## MXRA7 Matrix-remodeling-associated protein 7 in Homo sapiens (entries 1 to 252 of 504)

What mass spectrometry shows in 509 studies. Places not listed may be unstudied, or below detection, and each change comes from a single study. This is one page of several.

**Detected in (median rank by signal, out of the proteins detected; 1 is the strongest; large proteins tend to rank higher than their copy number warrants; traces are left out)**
* anterior lens capsule  no. 480 of 5500 (1 study)
* urinary bladder  no. 480 of 4600 (1 study)
* right atrial appendage  no. 460 of 3900 (1 study)
* hepatic stellate cells  no. 640 of 6400 (1 study)
* interventricular septum  no. 600 of 5400 (1 study)
* infrarenal aorta  no. 410 of 2300 (1 study)
* femoral artery  no. 530 of 3600 (1 study)
* amniotic fluid cells  no. 470 of 2700 (1 study)
* iPSC-derived cardiomyocytes  no. 750 of 6000 (5 studies, 460 to 3800)
* synovial fibroblasts  no. 650 of 4100 (2 studies, 310 to 980)
* NBL-S cells  no. 650 of 3900 (1 study)
* coronary artery smooth muscle cells  no. 640 of 3600 (2 studies, 610 to 660)
* soleus muscle  no. 880 of 5800 (1 study)
* NLF cells  no. 700 of 3600 (1 study)
* granulosa cells  no. 750 of 4000 (4 studies, 300 to 1200)
* bone marrow mesenchymal stromal cells  no. 840 of 4800 (2 studies, 740 to 940)
* left atrial appendage  no. 580 of 2200 (1 study)
* mammary xenograft tumor (Homo sapiens with Mus musculus)  no. 1100 of 8100 (1 study)
* retinal pigment epithelium  no. 1000 of 7100 (1 study)
* myocardium  no. 660 of 2800 (1 study)
* colon submucosa/wall  no. 690 of 3000 (1 study)
* HMC3 cells  no. 1100 of 8100 (2 studies, 1000 to 1300)
* brown adipocytes  no. 740 of 3100 (1 study)
* cardiac organoids  no. 940 of 5000 (2 studies, 790 to 1100)
* epiretinal membrane  no. 460 of 1200 (1 study)
* telencephalic organoids  no. 1100 of 5900 (1 study)
* cholangiocytes  no. 1200 of 7500 (1 study)
* HD-MB03 cells  no. 960 of 4300 (2 studies, 600 to 1300)
* adrenal gland  no. 1200 of 6300 (3 studies, 660 to 3700)
* neurons  no. 1200 of 5800 (1 study)
* iPSC-derived dopaminergic neurons  no. 1400 of 8800 (1 study)
* mitral valve  no. 840 of 3000 (1 study)
* SK-N-BE(2)-C cells  no. 1100 of 4700 (1 study)
* left ventricle myocardium  no. 810 of 2700 (3 studies, 270 to 1300)
* double-positive cells  no. 1200 of 5800 (1 study)
* myotubes  no. 950 of 3500 (2 studies, 600 to 1300)
* dermal fibroblasts  no. 1100 of 5000 (7 studies, 480 to 2300)
* KGN cells  no. 1000 of 4100 (3 studies, 450 to 1200)
* valve interstitial cells  no. 1400 of 7600 (1 study)
* colon  no. 1200 of 4400 (3 studies, 1100 to 1800)
* bile duct  no. 1200 of 4600 (1 study)
* RCC4 cells  no. 1400 of 6300 (1 study)
* proximal tubular epithelial cells  no. 1500 of 6400 (1 study)
* left ventricle  no. 1300 of 5000 (5 studies, 720 to 1900)
* HSMM-C3 cells  no. 1200 of 4100 (1 study)
* lens  no. 600 of 980 (1 study)
* intestine  no. 890 of 2200 (1 study)
* SGBS preadipocytes  no. 980 of 2600 (1 study)
* iPSC-derived astrocytes  no. 1500 of 6100 (2 studies, 390 to 2700)
* liver sinusoidal endothelial cells  no. 1700 of 6800 (1 study)
* skin fibroblasts  no. 1300 of 4300 (8 studies, middle half 1100 to 2200)
* U-87 MG cells  no. 1400 of 4900 (2 studies, 1200 to 1600)
* NB1 cells  no. 1900 of 8300 (2 studies, 1500 to 2200)
* SK-N-BE(2) cells (Homo sapiens with Human alphaherpesvirus 3)  no. 1500 of 5600 (1 study)
* testis  no. 1600 of 5700 (1 study)
* foreskin fibroblasts  no. 1400 of 4900 (2 studies, 1000 to 1900)
* pancreatic stroma  no. 940 of 2000 (1 study)
* left atrium  no. 1500 of 5300 (1 study)
* Hs 578T cells  no. 1600 of 5800 (1 study)
* SK-N-BE(2) cells  no. 1600 of 5600 (1 study)
* paraganglioma  no. 1300 of 3500 (1 study)
* stem cell-derived cardiomyocyte aggregates  no. 1300 of 4000 (1 study)
* HT-1080 cells  no. 1500 of 5000 (3 studies, 1400 to 2900)
* right atrium  no. 1600 of 5200 (2 studies, 1400 to 1800)
* iPSC-derived neural cells  no. 2000 of 8300 (1 study)
* visceral adipose tissue  no. 1100 of 2500 (1 study)
* bronchial epithelial cells  no. 1500 of 4600 (2 studies, 870 to 2100)
* glioblastoma stem cells  no. 1200 of 2900 (2 studies, 940 to 1500)
* heart  no. 1200 of 2800 (3 studies, 430 to 1600)
* skin  no. 1300 of 3400 (3 studies, 1200 to 3400)
* stem cell-derived islets  no. 1600 of 4700 (1 study)
* WI-38 cells  no. 1200 of 2500 (1 study)
* pancreatic islets  no. 1600 of 4700 (3 studies, 1400 to 2500)
* SK-N-SH cells (Homo sapiens with Severe acute respiratory syndrome coronavirus 2)  no. 1600 of 4600 (1 study)
* neural progenitor cells  no. 2000 of 7300 (3 studies, 1500 to 2700)
* adipose-derived stem cells  no. 1300 of 3100 (1 study)
* A-498 cells  no. 1700 of 5300 (2 studies, 1500 to 2000)
* H1688 cells  no. 1100 of 2200 (1 study)
* ovary  no. 1400 of 3600 (2 studies, 560 to 2300)
* Tig120 fibroblasts  no. 1400 of 3500 (1 study)
* iPSC-derived retinal pigment epithelium  no. 2100 of 7600 (1 study)
* bone marrow mesenchymal progenitor cells  no. 1400 of 3500 (1 study)
* pancreatic tumor  no. 1800 of 5100 (4 studies, 1600 to 4900)
* bone marrow stromal stem cells  no. 1500 of 3700 (1 study)
* hTERT-BJ-5ta fibroblasts  no. 1200 of 2300 (1 study)
* meibomian gland carcinoma cells  no. 1600 of 3800 (1 study)
* right ventricle myocardium  no. 1300 of 2600 (1 study)
* lung  no. 1800 of 5300 (4 studies, 260 to 2900)
* myoblasts  no. 1300 of 2700 (2 studies, 1100 to 1600)
* skeletal muscle fibers  no. 1200 of 2200 (1 study)
* heart left ventricle  no. 1700 of 4300 (4 studies, 820 to 3200)
* SaOS-2 cells  no. 1900 of 5400 (2 studies, 1700 to 2100)
* cancer-associated fibroblasts  no. 2100 of 6400 (1 study)
* neural stem cells  no. 2400 of 8400 (2 studies, 1500 to 3300)
* lung tumor  no. 1900 of 5300 (2 studies, 1600 to 2300)
* CuFi-5 cells  no. 1600 of 3700 (1 study)
* OVCAR-8 cells  no. 2000 of 6000 (1 study)
* cartilage chondrocytes  no. 1500 of 3100 (1 study)
* keratinocytes  no. 1600 of 3700 (2 studies, 1400 to 1800)
* IMR-32 cells  no. 1500 of 3200 (1 study)
* 786-O cells  no. 1200 of 2200 (1 study)
* lung microvascular endothelial cells  no. 1800 of 4600 (1 study)
* trophectoderm stem cells  no. 1500 of 3000 (1 study)
* bronchial epithelial cells (Homo sapiens with Severe acute respiratory syndrome-related coronavirus)  no. 2000 of 5400 (1 study)
* HGEK-16 gingival keratinocytes (Homo sapiens with Aggregatibacter aphrophilus)  no. 1600 of 3300 (1 study)
* occipital cortex  no. 1700 of 3800 (1 study)
* H226 cells  no. 1500 of 3100 (1 study)
* pancreatic tumor stroma  no. 1200 of 1900 (1 study)
* myoblasts (Homo sapiens with Zika virus)  no. 1600 of 3300 (1 study)
* fibroblastic foci  no. 1400 of 2700 (1 study)
* neuroblastoma cells  no. 1400 of 2700 (2 studies, 790 to 2000)
* HGEK-16 gingival keratinocytes (Homo sapiens with Aggregatibacter actinomycetemcomitans)  no. 1600 of 3300 (1 study)
* high-grade glioma  no. 1900 of 4600 (1 study)
* spleen  no. 1600 of 3200 (1 study)
* pluripotent stem cell-derived neurons  no. 1800 of 4100 (1 study)
* ReN-derived astrocytes  no. 1300 of 2300 (1 study)
* PC-3 cells  no. 2400 of 7500 (5 studies, 2100 to 5000)
* 143B cells  no. 1900 of 4500 (1 study)
* iPSC-derived astrocytes (Homo sapiens with JC polyomavirus)  no. 2400 of 7600 (1 study)
* HGEK-16 gingival keratinocytes  no. 1600 of 3100 (1 study)
* podocytes  no. 1400 of 2400 (1 study)
* bronchial epithelial cells (Homo sapiens with Severe acute respiratory syndrome coronavirus 2)  no. 2100 of 5400 (1 study)
* mesenchymal stem cells  no. 2200 of 6300 (3 studies, 1400 to 3000)
* trophoblast stem cells  no. 1900 of 4400 (1 study)
* fibroblasts (Homo sapiens with Murine respirovirus)  no. 2400 of 7300 (1 study)
* MFM223 and MDA-MB-231 cells  no. 2400 of 6900 (1 study)
* iris  no. 1500 of 2800 (1 study)
* pancreatic β-like cell spheroids  no. 1400 of 2400 (1 study)
* iPSC-derived cardiac cells  no. 2400 of 6800 (1 study)
* HGEK-16 gingival keratinocytes (Homo sapiens with Aggregatibacter aphrophilus with Aggregatibacter actinomycetemcomitans)  no. 1700 of 3300 (1 study)
* RH36 cells  no. 1900 of 4300 (1 study)
* ABC-1 cells  no. 1700 of 3300 (1 study)
* KURAMOCHI cells  no. 2100 of 5100 (1 study)
* 3D bone model  no. 1700 of 3300 (1 study)
* MDA-MB-231 cells  no. 2300 of 6400 (12 studies, middle half 2000 to 3000)
* kidney tubular epithelial cells  no. 2800 of 9200 (1 study)
* muscle-tendon tissue  no. 1600 of 3000 (1 study)
* iPSC-derived midbrain dopaminergic neurons  no. 2400 of 6800 (2 studies, 1600 to 3300)
* endometrium  no. 1900 of 4000 (1 study)
* GAMG cells  no. 2500 of 7000 (2 studies, 2000 to 2900)
* thyroid  no. 1400 of 2200 (1 study)
* HEK293 cells  no. 2500 of 7000 (22 studies, middle half 2000 to 3700)
* HFF-1 cells  no. 2200 of 5400 (3 studies, 2000 to 2500)
* embryoid bodies  no. 2900 of 9000 (1 study)
* ACHN cells  no. 1800 of 3400 (1 study)
* pancreatic stellate cells  no. 2000 of 4200 (1 study)
* ECRF24 cells  no. 1800 of 3300 (1 study)
* PANC-1 cells  no. 2900 of 8400 (3 studies, 2300 to 5700)
* HCT116 cells  no. 2400 of 5700 (16 studies, middle half 1900 to 3300)
* HPNE cells  no. 2200 of 4900 (1 study)
* cerebellum  no. 1800 of 3300 (2 studies, 1200 to 2400)
* cardiac fibroblasts  no. 2000 of 3900 (1 study)
* HFF-1 cells (Homo sapiens with Human betaherpesvirus 5)  no. 2300 of 5100 (1 study)
* exocrine pancreas parenchyma  no. 1600 of 2500 (1 study)
* glioblastoma tumor  no. 1800 of 3100 (1 study)
* Expi293F cells  no. 1900 of 3400 (1 study)
* breast  no. 1700 of 2600 (1 study)
* ARPE-19 cells  no. 3000 of 8300 (1 study)
* substantia nigra  no. 2300 of 5000 (2 studies, 1800 to 2900)
* BeWo b30 cells  no. 2100 of 4000 (1 study)
* A549-ACE2 cells  no. 2400 of 5400 (2 studies, 2300 to 2600)
* Caki-1 cells  no. 1900 of 3400 (1 study)
* Caki-2 cells  no. 1900 of 3300 (1 study)
* HFFF-TERT fibroblasts  no. 2800 of 6900 (2 studies, 2400 to 3200)
* adrenal medulla  no. 1700 of 2400 (1 study)
* SH-SY5Y cells  no. 2900 of 7500 (11 studies, middle half 1200 to 3600)
* MRC-5 cells (Homo sapiens with Simian adenovirus Y25 with Severe acute respiratory syndrome coronavirus 2)  no. 2600 of 5900 (1 study)
* fibroblasts  no. 2600 of 5700 (6 studies, 920 to 5200)
* HBEC3-KT cells  no. 2300 of 4600 (1 study)
* LPS141 cells  no. 2800 of 6600 (1 study)
* AC16 cells  no. 2800 of 6500 (2 studies, 2000 to 3600)
* KCNR cells  no. 3200 of 8700 (1 study)
* iPSC-derived neuronal cells  no. 3000 of 7600 (1 study)
* Ewing sarcoma cells  no. 3000 of 7300 (1 study)
* Huh7 xenograft tumor (Homo sapiens with Mus musculus)  no. 2300 of 4400 (1 study)
* Mast97 cells  no. 3300 of 8700 (1 study)
* kidney cortex  no. 2000 of 3100 (1 study)
* HFFF-TERT fibroblasts (Homo sapiens with Vaccinia virus)  no. 2900 of 6900 (2 studies, 2400 to 3500)
* head and neck squamous cell carcinoma tumor  no. 3400 of 9200 (1 study)
* craniopharyngioma  no. 2600 of 5300 (1 study)
* retina  no. 2300 of 4100 (2 studies, 580 to 3900)
* RPE1 cells  no. 2500 of 5100 (2 studies, 1800 to 3300)
* thyroid gland  no. 2300 of 4100 (2 studies, 2000 to 2500)
* HFFF-TERT fibroblasts (Homo sapiens with human cytomegalovirus)  no. 2700 of 5800 (1 study)
* BT40 cells  no. 2400 of 4600 (1 study)
* cardiac endothelial cells  no. 3300 of 8400 (1 study)
* kidney  no. 2000 of 3000 (1 study)
* glioblastoma cells  no. 3000 of 6900 (2 studies, 1400 to 4600)
* ovarian tumor  no. 3100 of 7300 (3 studies, 2800 to 3800)
* BE(2)-C cells  no. 2100 of 3500 (1 study)
* A549-ACE2 cells (Homo sapiens with Severe acute respiratory syndrome coronavirus 2)  no. 2700 of 5400 (2 studies, 2200 to 3200)
* colorectal tumor  no. 2900 of 6300 (2 studies, 1300 to 4500)
* N/TERT-1 keratinocytes  no. 3000 of 6900 (1 study)
* glioma stem cells  no. 3100 of 7000 (1 study)
* HUVEC  no. 3200 of 7500 (4 studies, 510 to 5700)
* SW48 cells  no. 2100 of 3400 (1 study)
* ERα-CALUX cells  no. 2500 of 4700 (1 study)
* cerebral cortex  no. 2700 of 5500 (4 studies, 2500 to 4300)
* pancreatic cancer cell lines  no. 2200 of 3500 (1 study)
* jejunal mucosa  no. 3000 of 6400 (1 study)
* liver endothelial cells  no. 3400 of 8400 (1 study)
* HEK293A cells  no. 2500 of 4400 (1 study)
* occipital artery  no. 2400 of 4200 (1 study)
* prefrontal cortex  no. 3500 of 8500 (1 study)
* U251 cells  no. 2600 of 4500 (2 studies, 1900 to 3200)
* temporal artery  no. 2500 of 4200 (1 study)
* BLM cells  no. 3400 of 7700 (1 study)
* HepG2 cells  no. 2900 of 5900 (8 studies, middle half 2500 to 4000)
* MIA PaCa-2 cells  no. 3000 of 6100 (3 studies, 2900 to 4700)
* kidney endothelial cells  no. 3500 of 8500 (1 study)
* colon mucosa  no. 2600 of 4600 (2 studies, 2300 to 2900)
* aortic valve  no. 2400 of 3800 (1 study)
* MRC-5 cells  no. 2300 of 3500 (3 studies, 820 to 2500)
* aortic endothelial cells  no. 3000 of 6100 (2 studies, 1400 to 4700)
* liver spheroids  no. 3000 of 5900 (1 study)
* lung endothelial cells  no. 3600 of 8500 (1 study)
* tumor pericytes  no. 2900 of 5600 (1 study)
* dermal microvascular endothelial cells  no. 3100 of 6500 (1 study)
* IMR-90 cells  no. 3400 of 7500 (1 study)
* LUHMES cells  no. 2700 of 4700 (2 studies, 2500 to 2900)
* K029A cells  no. 3200 of 6600 (1 study)
* exocrine pancreas  no. 3000 of 5800 (2 studies, 1600 to 4400)
* SK-N-SH cells  no. 2300 of 3300 (1 study)
* A549-ACE2 cells (Homo sapiens with Severe acute respiratory syndrome-related coronavirus)  no. 3000 of 5700 (1 study)
* ovarian clear cell carcinoma cells  no. 3100 of 6100 (1 study)
* induced neurons  no. 3500 of 7800 (2 studies, 2200 to 4800)
* 1BR3-hTERT cells  no. 3400 of 7400 (1 study)
* HAP1 cells  no. 3400 of 7100 (3 studies, 2400 to 4600)
* UM-UC-3 cells  no. 2900 of 5200 (1 study)
* fibroblasts (Homo sapiens with Human betaherpesvirus 5)  no. 3300 of 6900 (1 study)
* U2OS cells  no. 3300 of 6700 (7 studies, 2300 to 5100)
* NCI-H1975 cells  no. 3600 of 7900 (1 study)
* HK-2 cells (Homo sapiens with Severe acute respiratory syndrome coronavirus 2)  no. 2700 of 4300 (1 study)
* differentiated neural progenitor cells  no. 3100 of 5900 (1 study)
* MCF10A cells  no. 3200 of 6300 (1 study)
* OVSAHO cells  no. 2900 of 5000 (1 study)
* pancreatic neuroendocrine neoplasm  no. 3400 of 7000 (1 study)
* SUM159PT cells  no. 3300 of 6200 (2 studies, 3200 to 3300)
* induced pluripotent stem cells  no. 3700 of 7900 (3 studies, 2300 to 6700)
* jejunal enteroids  no. 3400 of 6700 (1 study)
* SEM cells  no. 3800 of 8100 (1 study)
* RD cells  no. 3700 of 7700 (2 studies, 2900 to 4500)
* dental pulp stem cells  no. 2800 of 4400 (1 study)
* SK-MEL-28 cells  no. 4400 of 11000 (1 study)
* brain  no. 3000 of 5100 (3 studies, 2300 to 3800)
* liver  no. 3000 of 4800 (5 studies, 1200 to 5300)
* carotid atherosclerotic plaque  no. 2900 of 4400 (1 study)
* HFFF-TERT fibroblasts (Homo sapiens with Human betaherpesvirus 5)  no. 3800 of 7800 (1 study)
* blood outgrowth endothelial cells  no. 3900 of 8300 (1 study)
* pancreatic duct-like organoids  no. 3100 of 5000 (2 studies, 2500 to 3600)
* SK-MEL-147 cells  no. 3900 of 8000 (1 study)
* Huh7 cells  no. 4000 of 8500 (4 studies, 2700 to 5300)